Enolase-phosphatase E1 (ENOPH1), Sus scrofa [A0A5G2Q9C2]

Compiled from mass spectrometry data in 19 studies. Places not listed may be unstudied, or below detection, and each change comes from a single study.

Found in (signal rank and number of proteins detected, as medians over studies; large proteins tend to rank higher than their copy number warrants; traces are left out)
  pancreatic ductal organoids; #2100 of 8300 (1 study)
  proximal colon; #1400 of 3500 (1 study)
  cerebral cortex; #1600 of 4600 (1 study)
  distal colon; #1500 of 3200 (1 study)
  endometrium; #1900 of 5100 (1 study)
  fermented sausage (Sus scrofa with Lactococcus lactis); #1200 of 1900 (1 study)
  IPEC-J2 cells (Sus scrofa with Salmonella enterica); #1200 of 2100 (1 study)
  left atrium; #2100 of 5200 (1 study)
  right atrium; #2100 of 5200 (1 study)
  IPEC-J2 cells; #1300 of 2000 (1 study)
  caudate nucleus; #2200 of 5100 (1 study)
  breast; #1500 of 2200 (1 study)
  peripheral blood mononuclear cells; #1800 of 2800 (1 study)
  left ventricle; #2400 of 5000 (1 study)
  pancreas; #2800 of 6500 (2 studies, 2400 to 3300)
  skeletal muscle; #2000 of 3000 (1 study)
  right ventricle; #2600 of 5000 (1 study)
  longissimus dorsi muscle; #2600 of 5100 (1 study)
  ileum; #2100 of 3300 (1 study)
  heart left ventricle; #2400 of 3500 (1 study)
  pituitary gland; #3300 of 6400 (1 study)
  liver; #3200 of 5600 (1 study)
  lung; #3000 of 4600 (1 study)
  anterior pituitary cells; #3900 of 6400 (1 study)
  lung; #3800 of 6100 (1 study)

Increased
  6 months vs 0 months old, large-body Lijiang pigs, in longissimus dorsi muscle of large-body Lijiang pigs: 1.5-fold (n=3)